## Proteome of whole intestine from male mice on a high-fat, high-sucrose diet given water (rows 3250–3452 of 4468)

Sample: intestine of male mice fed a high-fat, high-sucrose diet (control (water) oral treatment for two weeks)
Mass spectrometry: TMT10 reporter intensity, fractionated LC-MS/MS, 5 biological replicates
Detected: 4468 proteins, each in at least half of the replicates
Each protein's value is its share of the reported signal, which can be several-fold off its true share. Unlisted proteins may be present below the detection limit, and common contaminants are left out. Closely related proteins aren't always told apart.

Afg1l AFG1-like ATPase [Q3V384]	28 ppm
Ssr4 Signal sequence receptor subunit delta [Q9D8L3]	28 ppm
Cspg4 Chondroitin sulfate proteoglycan 4 [Q8VHY0]	28 ppm
Stx5 Syntaxin-5 [Q8K1E0]	28 ppm
Naxe NAD(P)H-hydrate epimerase [Q8K4Z3]	28 ppm
Champ1 Chromosome alignment-maintaining phosphoprotein 1 [Q8K327]	28 ppm
Snrpf Small nuclear ribonucleoprotein F [P62307]	28 ppm
Nosip Nitric oxide synthase-interacting protein [Q9D6T0]	28 ppm
Nubp1 Cytosolic Fe-S cluster assembly factor NUBP1 [Q9R060]	28 ppm
Sh2d4a SH2 domain-containing protein 4A [Q9D7V1]	28 ppm
Ipo4 Importin-4 [Q5U4C5]	28 ppm
Pisd Phosphatidylserine decarboxylase proenzyme, mitochondrial [Q8BSF4]	28 ppm
Memo1 Protein MEMO1 [Q91VH6]	28 ppm
Exosc2 Exosome complex component RRP4 [Q8VBV3]	28 ppm
Edc3 Enhancer of mRNA-decapping protein 3 [Q8K2D3]	28 ppm
Atp6v0a2 V-type proton ATPase 116 kDa subunit a 2 [P15920]	28 ppm
Dtd2 D-aminoacyl-tRNA deacylase 2 [Q8BHA3]	28 ppm
Ca1 Carbonic anhydrase 1 [P13634]	28 ppm
Arhgef5 Rho guanine nucleotide exchange factor 5 [E9Q7D5]	28 ppm
Tapbpl Tapasin-related protein [Q8VD31]	28 ppm
Nudcd1 NudC domain-containing protein 1 [Q6PIP5]	28 ppm
Nt5dc1 5'-nucleotidase domain-containing protein 1 [E9QN01]	28 ppm
Inpp5a Inositol-polyphosphate 5-phosphatase [Q3TZT4]	28 ppm
Ubap1 Ubiquitin-associated protein 1 [Q8BH48]	28 ppm
Sarg Specifically androgen-regulated gene protein [Q8BI29]	28 ppm
Epb41l3 Band 4.1-like protein 3 [Q9WV92]	27 ppm
Sec61b Protein transport protein Sec61 subunit beta [Q9CQS8]	27 ppm
Dhx16 DEAH (Asp-Glu-Ala-His) box polypeptide 16 [Q05BH3]	27 ppm
Rab11fip3 Rab11 family-interacting protein 3 [Q8CHD8]	27 ppm
Commd6 COMM domain-containing protein 6 [Q3V4B5]	27 ppm
Rabep2 Rab GTPase-binding effector protein 2 [Q91WG2]	27 ppm
Ubr5 E3 ubiquitin-protein ligase UBR5 [E9Q2H1]	27 ppm
Slc16a10 Monocarboxylate transporter 10 [Q3U9N9]	27 ppm
Heatr5b HEAT repeat-containing protein 5B [Q8C547]	27 ppm
Mthfs 5-formyltetrahydrofolate cyclo-ligase [Q9D110]	27 ppm
Dip2b Disco-interacting protein 2 homolog B [Q3UH60]	27 ppm
Scaf11 SR-related CTD-associated factor 11 [E9PZM7]	27 ppm
Rasip1 Ras-interacting protein 1 [Q3U0S6]	27 ppm
Smarcd2 SWI/SNF-related matrix-associated actin-dependent regulator of chromatin subfamily D member 2 [Q99JR8]	27 ppm
Rnps1 RNA-binding protein with serine-rich domain 1 [Q99M28]	27 ppm
Bri3bp BRI3-binding protein [Q8BXV2]	27 ppm
Ydjc Carbohydrate deacetylase [Q14BV6]	27 ppm
Mcat Malonyl-CoA-acyl carrier protein transacylase, mitochondrial [Q8R3F5]	27 ppm
Prpsap2 Phosphoribosyl pyrophosphate synthase-associated protein 2 [Q8R574]	27 ppm
Cxadr Coxsackievirus and adenovirus receptor homolog [P97792]	27 ppm
Wdr12 Ribosome biogenesis protein WDR12 [Q9JJA4]	27 ppm
Tubb2a Tubulin beta-2A chain [Q7TMM9]	27 ppm
Pqbp1 Polyglutamine tract-binding protein 1 [A2AER8]	27 ppm
Rpa2 Replication protein A 32 kDa subunit [Q62193]	26 ppm
Ash2l Set1/Ash2 histone methyltransferase complex subunit ASH2 [E9PU93]	26 ppm
Ablim1 Actin-binding LIM protein 1 [E9Q9C7]	26 ppm
Sigirr Single Ig IL-1-related receptor [Q9JLZ8]	26 ppm
Exosc8 Exosome complex component RRP43 [Q9D753]	26 ppm
Cck Cholecystokinin [P09240]	26 ppm
Wnk1 Serine/threonine-protein kinase WNK1 [P83741]	26 ppm
Zmat2 Zinc finger matrin-type protein 2 [Q9CPW7]	26 ppm
Lamtor5 Ragulator complex protein LAMTOR5 [Q9D1L9]	26 ppm
Abhd11 sn-1-specific diacylglycerol lipase ABHD11 [Q8K4F5]	26 ppm
Il18 Interleukin-18 [P70380]	26 ppm
Ftl1 Ferritin light chain 1 [P29391]	26 ppm
Stxbp1 Syntaxin-binding protein 1 [O08599]	26 ppm
Cstf2t Cleavage stimulation factor subunit 2 tau variant [Q8C7E9]	26 ppm
Col4a2 Collagen alpha-2(IV) chain [P08122]	26 ppm
Ptrh2 Peptidyl-tRNA hydrolase 2, mitochondrial [Q8R2Y8]	26 ppm
Fhl2 Four and a half LIM domains protein 2 [O70433]	26 ppm
Rab32 Ras-related protein Rab-32 [Q9CZE3]	26 ppm
Hck Tyrosine-protein kinase HCK [P08103]	26 ppm
Scyl1 N-terminal kinase-like protein [R4H4V1]	26 ppm
Ipo9 Importin-9 [E9QKZ2]	26 ppm
Wdhd1 WD repeat and HMG-box DNA-binding protein 1 [A0A2K6EDP7]	26 ppm
Ilvbl 2-hydroxyacyl-CoA lyase 2 [Q8BU33]	26 ppm
Mettl16 U6 small nuclear RNA (adenine-(43)-N(6))-methyltransferase [Q5SW15]	26 ppm
Gstm5 Glutathione S-transferase Mu 5 [P48774]	26 ppm
Golga3 Golgin subfamily A member 3 [E9QP99]	26 ppm
Aamp Angio-associated migratory protein [J3QN89]	26 ppm
Hmgcs1 Hydroxymethylglutaryl-CoA synthase, cytoplasmic [Q8JZK9]	26 ppm
Mlkl Mixed lineage kinase domain-like protein [Q9D2Y4]	26 ppm
Slc12a9 Solute carrier family 12 member 9 [Q99MR3]	26 ppm
Dpm1 Dolichol-phosphate mannosyltransferase subunit 1 [O70152]	26 ppm
Trim56 E3 ubiquitin-protein ligase TRIM56 [A0A0R4J0Q6]	26 ppm
Mrps18b Small ribosomal subunit protein mS40 [Q99N84]	26 ppm
Itga3 Integrin alpha-3 [Q62470]	26 ppm
Sidt2 SID1 transmembrane family member 2 [Q8CIF6]	26 ppm
Ighg1 Ig gamma-1 chain C region, membrane-bound form [P01869]	26 ppm
Rnmt mRNA (guanine-N(7)-)-methyltransferase [D3YYS7]	26 ppm
Thoc5 THO complex subunit 5 homolog [Q8BKT7]	26 ppm
Senp7 Sentrin-specific protease 7 [E9Q1L5]	25 ppm
Nck1 SH2/SH3 adapter protein Nck1 [Q99M51]	25 ppm
Trmt2a tRNA (uracil-5-)-methyltransferase homolog A [Q8BNV1]	25 ppm
C8b Complement component C8 beta chain [Q8BH35]	25 ppm
Defa30 Defensin, alpha, 30 [E9QPZ2]	25 ppm
Sec16b Protein transport protein Sec16B [Q91XT4]	25 ppm
Adipor2 Adiponectin receptor protein 2 [A0A087WPB1]	25 ppm
Pycr2 Pyrroline-5-carboxylate reductase 2 [Q922Q4]	25 ppm
Slc25a35 Solute carrier family 25 member 35 [A0A0A0MQ70]	25 ppm
Dqx1 ATP-dependent RNA helicase homolog DQX1 [Q924H9]	25 ppm
Nostrin Nostrin [Q6WKZ7]	25 ppm
Gpkow G-patch domain and KOW motifs-containing protein [Q56A08]	25 ppm
Pecam1 Platelet endothelial cell adhesion molecule [B1ARB3]	25 ppm
Rreb1 Ras-responsive element-binding protein 1 [Q3UH06]	25 ppm
Nfkb1 Nuclear factor NF-kappa-B p105 subunit [P25799]	25 ppm
Raf1 RAF proto-oncogene serine/threonine-protein kinase [Q99N57]	25 ppm
Snrpb Small nuclear ribonucleoprotein-associated protein B [P27048]	25 ppm
Pex5 Peroxisomal targeting signal 1 receptor [D3Z600]	25 ppm
Vps13a Intermembrane lipid transfer protein VPS13A [Q5H8C4]	25 ppm
Eno2 2-phospho-D-glycerate hydro-lyase [D3Z6E4]	25 ppm
Stard7 StAR-related lipid transfer protein 7, mitochondrial [Q8R1R3]	25 ppm
Cdk2 Cyclin-dependent kinase 2 [P97377]	25 ppm
Ube2i SUMO-conjugating enzyme UBC9 [P63280]	25 ppm
Dcaf1 DDB1- and CUL4-associated factor 1 [Q80TR8]	25 ppm
Scamp2 Secretory carrier-associated membrane protein 2 [Q9ERN0]	25 ppm
Eif4a2 Eukaryotic initiation factor 4A-II [P10630]	25 ppm
Ccdc22 Coiled-coil domain-containing protein 22 [Q9JIG7]	25 ppm
Q8VE95 UPF0598 protein C8orf82 homolog	25 ppm
Cpsf1 Cleavage and polyadenylation-specificity factor subunit 1 [A0A2R8VK76]	25 ppm
Gimap7 GTPase, IMAP family member 7 [Q8R379]	25 ppm
Pcyox1 Prenylcysteine oxidase 1 [Q9CQF9]	25 ppm
Trmt1 tRNA (guanine(26)-N(2))-dimethyltransferase [G3V019]	25 ppm
Ncdn Neurochondrin [Q9Z0E0]	25 ppm
Tmprss4 Transmembrane protease serine 4 [E9Q4T9]	25 ppm
Neb Nebulin [E9Q1W3]	25 ppm
Utp18 U3 small nucleolar RNA-associated protein 18 homolog [Q5SSI6]	25 ppm
Tmx1 Thioredoxin-related transmembrane protein 1 [Q8VBT0]	24 ppm
Dnajc2 DnaJ homolog subfamily C member 2 [E9Q9H2]	24 ppm
Nr3c1 Glucocorticoid receptor [P06537]	24 ppm
Gstm2 Glutathione S-transferase Mu 2 [P15626]	24 ppm
Cmpk2 UMP-CMP kinase 2, mitochondrial [Q3U5Q7]	24 ppm
Pgap4 GPI-N-acetylgalactosamine transferase PGAP4 [Q91YV9]	24 ppm
Rfc3 Replication factor C subunit 3 [Q8R323]	24 ppm
Myo9b Unconventional myosin-IXb [E9QKV6]	24 ppm
Pcsk1 Neuroendocrine convertase 1 [P63239]	24 ppm
Prcp Lysosomal Pro-X carboxypeptidase [Q7TMR0]	24 ppm
Bola1 BolA-like protein 1 [Q9D8S9]	24 ppm
Tmem30b Cell cycle control protein 50B [Q8BHG3]	24 ppm
Vipas39 Spermatogenesis-defective protein 39 homolog [Q8BGQ1]	24 ppm
Pik3cd Phosphatidylinositol-4,5-bisphosphate 3-kinase [Q3UDT3]	24 ppm
Dock2 Dedicator of cytokinesis protein 2 [Q8C3J5]	24 ppm
Nudt9 ADP-ribose pyrophosphatase, mitochondrial [Q8BVU5]	24 ppm
Mpc2 Mitochondrial pyruvate carrier 2 [Q9D023]	24 ppm
Afm Afamin [O89020]	24 ppm
Dusp23 Dual specificity protein phosphatase 23 [Q6NT99]	24 ppm
Ppp1r18 Phostensin [Q8BQ30]	24 ppm
Fcgrt Fcgrt protein [Q6PKB0]	24 ppm
Insr Insulin receptor [P15208]	24 ppm
Ankrd40 Ankyrin repeat domain-containing protein 40 [Q5SUE8]	24 ppm
Sdcbp Syntenin-1 [H3BLG5]	24 ppm
Angel2 Protein angel homolog 2 [Q8K1C0]	24 ppm
Bola3 BolA-like protein 3 [E9Q705]	24 ppm
Fmnl1 Formin-like protein 1 [A2AB60]	24 ppm
Hpd 4-hydroxyphenylpyruvate dioxygenase [P49429]	24 ppm
Rab43 Ras-related protein Rab-43 [Q8CG50]	24 ppm
Adam10 Disintegrin and metalloproteinase domain-containing protein 10 [O35598]	24 ppm
Flot2 Flotillin-2 [Q60634]	24 ppm
Babam1 BRISC and BRCA1-A complex member 1 [Q3UI43]	24 ppm
Reep3 Receptor expression-enhancing protein 3 [Q99KK1]	24 ppm
Relch RAB11-binding protein RELCH [E9QM90]	24 ppm
Ppp4r2 Serine/threonine-protein phosphatase 4 regulatory subunit 2 [Q0VGB7]	23 ppm
Fah Fumarylacetoacetase [P35505]	23 ppm
Gpcpd1 Glycerophosphocholine phosphodiesterase GPCPD1 [Q8C0L9]	23 ppm
Evl Ena/VASP-like protein [A0A1Y7VJA2]	23 ppm
Pex16 Peroxisomal membrane protein PEX16 [Q91XC9]	23 ppm
Gnmt Glycine N-methyltransferase [Q9QXF8]	23 ppm
Mad1l1 Mitotic spindle assembly checkpoint protein MAD1 [Q9WTX8]	23 ppm
Exoc4 Exocyst complex component 4 [O35382]	23 ppm
Nutf2 Nuclear transport factor 2 [P61971]	23 ppm
Zfand6 AN1-type zinc finger protein 6 [Q9DCH6]	23 ppm
Trip4 Activating signal cointegrator 1 [Q9QXN3]	23 ppm
Igkv1-88 Immunoglobulin kappa chain variable 1-88 [A0A140T8N1]	23 ppm
Coa6 Cytochrome c oxidase assembly factor 6 homolog [Q8BGD8]	23 ppm
Fbln1 Fibulin-1 [Q08879]	23 ppm
Cd2bp2 CD2 antigen cytoplasmic tail-binding protein 2 [Q9CWK3]	23 ppm
Nat8f5 Probable N-acetyltransferase family 8 member 5 [Q9QXS8]	23 ppm
Abhd10 Palmitoyl-protein thioesterase ABHD10, mitochondrial [Q6PE15]	23 ppm
Rabggta Geranylgeranyl transferase type-2 subunit alpha [Q9JHK4]	23 ppm
Dctn4 Dynactin subunit 4 [Q8CBY8]	23 ppm
Spryd4 SPRY domain-containing protein 4 [Q91WK1]	23 ppm
Prorsd1 Prolyl-tRNA synthetase associated domain-containing protein 1 [Q9D820]	23 ppm
Mocos Molybdenum cofactor sulfurase [Q14CH1]	23 ppm
Oxsm 3-oxoacyl-[acyl-carrier-protein] synthase, mitochondrial [Q9D404]	23 ppm
Cic Protein capicua homolog [Q924A2]	23 ppm
Parg Poly(ADP-ribose) glycohydrolase [G3X8U8]	23 ppm
Irgq Immunity-related GTPase family Q protein [Q8VIM9]	23 ppm
Isca2 Iron-sulfur cluster assembly 2 homolog, mitochondrial [Q9DCB8]	23 ppm
Mvd Diphosphomevalonate decarboxylase [Q99JF5]	23 ppm
Dis3l2 DIS3-like exonuclease 2 [Q8CI75]	23 ppm
Rnf181 E3 ubiquitin-protein ligase RNF181 [Q9CY62]	23 ppm
Gap43 Neuromodulin [P06837]	23 ppm
Rap1gds1 Rap1 GTPase-GDP dissociation stimulator 1 [E9Q912]	23 ppm
Appl1 DCC-interacting protein 13-alpha [Q8K3H0]	23 ppm
Slc7a8 Large neutral amino acids transporter small subunit 2 [Q9QXW9]	23 ppm
Pkn2 Protein kinase C [G3UZM9]	23 ppm
Naaa N-acylethanolamine-hydrolyzing acid amidase [G3XA18]	23 ppm
Pex6 Peroxisomal ATPase PEX6 [Q99LC9]	23 ppm
Ankzf1 tRNA endonuclease ANKZF1 [Q80UU1]	23 ppm
Ppp1r16a Protein phosphatase 1 regulatory subunit 16A [Q923M0]	23 ppm
Aifm2 Ferroptosis suppressor protein 1 [Q8BUE4]	22 ppm
Serhl Serine hydrolase-like protein [Q9EPB5]	22 ppm
Specc1l Cytospin-A [A0A0R4J0J8]	22 ppm
Prpf3 U4/U6 small nuclear ribonucleoprotein Prp3 [Q922U1]	22 ppm
Scamp3 Secretory carrier-associated membrane protein [Q3UXS0]	22 ppm
Ctsa Carboxypeptidase [G3X8T3]	22 ppm
Wipf2 WAS/WASL-interacting protein family member 2 [Q6PEV3]	22 ppm
Emilin1 EMILIN-1 [Q99K41]	22 ppm